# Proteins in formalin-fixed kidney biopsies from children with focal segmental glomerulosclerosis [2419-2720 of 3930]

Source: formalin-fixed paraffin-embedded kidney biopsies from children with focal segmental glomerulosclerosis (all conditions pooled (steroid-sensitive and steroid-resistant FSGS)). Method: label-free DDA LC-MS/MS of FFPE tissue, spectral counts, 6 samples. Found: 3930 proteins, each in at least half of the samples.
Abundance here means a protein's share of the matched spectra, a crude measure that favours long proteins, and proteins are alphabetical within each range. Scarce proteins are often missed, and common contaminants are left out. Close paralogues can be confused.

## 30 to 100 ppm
  AARSD1 [Q9BTE6]
  ABCB10 [Q9NRK6]
  ABCB7 [O75027]
  ABHD12 [Q8N2K0]
  ACBD5 [Q5T8D3]
  ACMSD [Q8TDX5]
  ADIRF [Q15847]
  ADPGK [Q9BRR6]
  ADPRS [Q9NX46]
  ADRM1 [Q16186]
  AGO2 [Q9UKV8]
  ALG1 [Q9BT22]
  ANO10 [Q9NW15]
  AP3S1 [Q92572]
  APOC3 [P02656]
  APP [P05067]
  ARMC8 [Q8IUR7]
  ARMCX3 [Q9UH62]
  ASB9 [Q96DX5]
  ATG3 [Q9NT62]
  ATOX1 [O00244]
  ATP11A [P98196]
  ATP1B3 [P54709]
  ATP6AP1 [Q15904]
  AUP1 [Q9Y679]
  BAG5 [Q9UL15]
  BCAS2 [O75934]
  BIRC6 [Q9NR09]
  BOLA2 [Q9H3K6]
  BROX [Q5VW32]
  C8A [P07357]
  CACYBP [Q9HB71]
  CALU [O43852]
  CAPS [Q13938]
  CARS2 [Q9HA77]
  CCAR1 [Q8IX12]
  CCDC51 [Q96ER9]
  CD44 [P16070]
  CD81 [P60033]
  CEACAM1 [P13688]
  CFB [P00751]
  CFD [P00746]
  CFI [P05156]
  CHERP [Q8IWX8]
  CHMP3 [Q9Y3E7]
  CISD2 [Q8N5K1]
  CLEC18A [A5D8T8]
  CLIC5 [Q9NZA1]
  CLPTM1 [O96005]
  COG1 [Q8WTW3]
  COG2 [Q14746]
  COL21A1 [Q96P44]
  COL3A1 [P02461]
  COMMD7 [Q86VX2]
  COPS6 [Q7L5N1]
  COPS7A [Q9UBW8]
  COX6C [P09669]
  CPSF1 [Q10570]
  CREG1 [O75629]
  CROCC [Q5TZA2]
  CRYZL1 [O95825]
  CSNK1A1 [P48729]
  CST3 [P01034]
  CUX1 [P39880]
  CYFIP2 [Q96F07]
  CZIB [Q9NWV4]
  DDX18 [Q9NVP1]
  DDX47 [Q9H0S4]
  DENND4C [Q5VZ89]
  DHX16 [O60231]
  DNAJB11 [Q9UBS4]
  DOCK7 [Q96N67]
  DOLPP1 [Q86YN1]
  DYNLL2 [Q96FJ2]
  DYNLT1 [P63172]
  EDF1 [O60869]
  EIF2A [Q9BY44]
  EIF2B2 [P49770]
  EIF2S2 [P20042]
  EIF3H [O15372]
  EMC2 [Q15006]
  ENPP4 [Q9Y6X5]
  EPB41L5 [Q9HCM4]
  EPDR1 [Q9UM22]
  ERAP2 [Q6P179]
  ESPN [B1AK53]
  EXOC8 [Q8IYI6]
  FABP5 [Q01469]
  FBLN2 [P98095]
  FCGRT [P55899]
  FGD4 [Q96M96]
  FIP1L1 [Q6UN15]
  FKBP2 [P26885]
  FMO5 [P49326]
  FUOM [A2VDF0]
  GIPC1 [O14908]
  GLA [P06280]
  GMDS [O60547]
  GMFB [P60983]
  GMPR2 [Q9P2T1]
  GNAI1 [P63096]
  GNG12 [Q9UBI6]
  GOLGA2 [Q08379]
  GPRC5C [Q9NQ84]
  H2AX [P16104]
  HAX1 [O00165]
  HBG1 [P69891]
  HDDC2 [Q7Z4H3]
  HEATR5B [Q9P2D3]
  HIP1 [O00291]
  HM13 [Q8TCT9]
  HMGA1 [P17096]
  IDE [P14735]
  IFI35 [P80217]
  IK [Q13123]
  IMPA1 [P29218]
  ITGB2 [P05107]
  JPT2 [Q9H910]
  KYNU [Q16719]
  LANCL2 [Q9NS86]
  LCMT1 [Q9UIC8]
  LMOD1 [P29536]
  LRRFIP1 [Q32MZ4]
  LSM2 [Q9Y333]
  LSM8 [O95777]
  LUC7L3 [O95232]
  LYPLA2 [O95372]
  MAIP1 [Q8WWC4]
  MAPK14 [Q16539]
  MCM3 [P25205]
  MECR [Q9BV79]
  MFF [Q9GZY8]
  MFSD10 [Q14728]
  MIA2 [Q96PC5]
  MICOS13 [Q5XKP0]
  MRPL1 [Q9BYD6]
  MRPL11 [Q9Y3B7]
  MRPL14 [Q6P1L8]
  MRPL21 [Q7Z2W9]
  MRPL23 [Q16540]
  MRPL40 [Q9NQ50]
  MRPL43 [Q8N983]
  MRPL45 [Q9BRJ2]
  MRPS17 [Q9Y2R5]
  MRPS2 [Q9Y399]
  MRPS28 [Q9Y2Q9]
  MRPS33 [Q9Y291]
  MT-CYB [P00156]
  MT-ND2 [P03891]
  MTFR1L [Q9H019]
  MYO15B [Q96JP2]
  NAE1 [Q13564]
  NAPG [Q99747]
  NCBP1 [Q09161]
  NCKIPSD [Q9NZQ3]
  NDUFB1 [O75438]
  NDUFB3 [O43676]
  NDUFB5 [O43674]
  NELFCD [Q8IXH7]
  NENF [Q9UMX5]
  NEXN [Q0ZGT2]
  NHLRC2 [Q8NBF2]
  NHP2 [Q9NX24]
  NMNAT1 [Q9HAN9]
  NOP2 [P46087]
  NRP1 [O14786]
  NSUN2 [Q08J23]
  NUP58 [Q9BVL2]
  NUTF2 [P61970]
  NXF1 [Q9UBU9]
  OAS3 [Q9Y6K5]
  ODR4 [Q5SWX8]
  OSTF1 [Q92882]
  PABPC4 [Q13310]
  PACS1 [Q6VY07]
  PACSIN3 [Q9UKS6]
  PAK4 [O96013]
  PALS2 [Q9NZW5]
  PAPSS1 [O43252]
  PAWR [Q96IZ0]
  PBDC1 [Q9BVG4]
  PCYT1A [P49585]
  PDAP1 [Q13442]
  PDCD11 [Q14690]
  PDHX [O00330]
  PDLIM4 [P50479]
  PFDN1 [O60925]
  PGP [A6NDG6]
  PITHD1 [Q9GZP4]
  PKN1 [Q16512]
  PLBD2 [Q8NHP8]
  PLPP3 [O14495]
  PODXL [O00592]
  PPIL3 [Q9H2H8]
  PRAF2 [O60831]
  PREB [Q9HCU5]
  PRKAR2B [P31323]
  PRKCA [P17252]
  PRKCD [Q05655]
  PRORP [O15091]
  PRPF40A [O75400]
  PRPS1 [P60891]
  PRPSAP1 [Q14558]
  PSMB9 [P28065]
  PTDSS2 [Q9BVG9]
  PTGR3 [Q8N4Q0]
  PTK7 [Q13308]
  PTPMT1 [Q8WUK0]
  PTPN1 [P18031]
  PTPN6 [P29350]
  PTPRA [P18433]
  PYGL [P06737]
  Q6ZSR9 – Uncharacterized protein FLJ45252
  RAB12 [Q6IQ22]
  RAB6C [Q9H0N0]
  RAB8B [Q92930]
  RAB9A [P51151]
  RANBP3 [Q9H6Z4]
  RANGAP1 [P46060]
  RAP1GDS1 [P52306]
  RBBP9 [O75884]
  RBM10 [P98175]
  RBM12B [Q8IXT5]
  RDH11 [Q8TC12]
  RELA [Q04206]
  RER1 [O15258]
  RFTN1 [Q14699]
  RHOG [P84095]
  RMDN2 [Q96LZ7]
  RP2 [O75695]
  RPL28 [P46779]
  RPP30 [P78346]
  RPS23 [P62266]
  RRAGA [Q7L523]
  S100A8 [P05109]
  S100A9 [P06702]
  SCFD2 [Q8WU76]
  SDC1 [P18827]
  SEC61G [P60059]
  SEH1L [Q96EE3]
  SEPSECS [Q9HD40]
  SF3B6 [Q9Y3B4]
  SLC13A2 [Q13183]
  SLC16A4 [O15374]
  SLC25A20 [O43772]
  SLC35A4 [L0R6Q1]
  SLC67A1 [Q96BI1]
  SMARCA1 [P28370]
  SMPD1 [P17405]
  SNAP23 [O00161]
  SNX29 [Q8TEQ0]
  SNX6 [Q9UNH7]
  SRM [P19623]
  SRP54 [P61011]
  SRP72 [O76094]
  SRPRA [P08240]
  SRSF3 [P84103]
  SSH3 [Q8TE77]
  STAT2 [P52630]
  STRN [O43815]
  STRN3 [Q13033]
  STUB1 [Q9UNE7]
  STX3 [Q13277]
  TACSTD2 [P09758]
  TBC1D1 [Q86TI0]
  TBC1D15 [Q8TC07]
  TBC1D5 [Q92609]
  TBCA [O75347]
  TFAM [Q00059]
  THUMPD1 [Q9NXG2]
  THYN1 [Q9P016]
  TK2 [O00142]
  TM9SF1 [O15321]
  TM9SF2 [Q99805]
  TMEM120A [Q9BXJ8]
  TMEM167A [Q8TBQ9]
  TMX1 [Q9H3N1]
  TNFAIP2 [Q03169]
  TP53RK [Q96S44]
  TRNT1 [Q96Q11]
  TSG101 [Q99816]
  TSNAX [Q99598]
  UBXN6 [Q9BZV1]
  UFC1 [Q9Y3C8]
  USP15 [Q9Y4E8]
  USP2 [O75604]
  USP47 [Q96K76]
  VAMP7 [P51809]
  VAPA [Q9P0L0]
  VPS4A [Q9UN37]
  VPS52 [Q8N1B4]
  VTA1 [Q9NP79]
  VTI1B [Q9UEU0]
  VWF [P04275]
  WASF2 [Q9Y6W5]
  WDR72 [Q3MJ13]
  WIPF2 [Q8TF74]
  YES1 [P07947]
  YLPM1 [P49750]
  ZNF207 [O43670]
  ZW10 [O43264]
  ZZEF1 [O43149]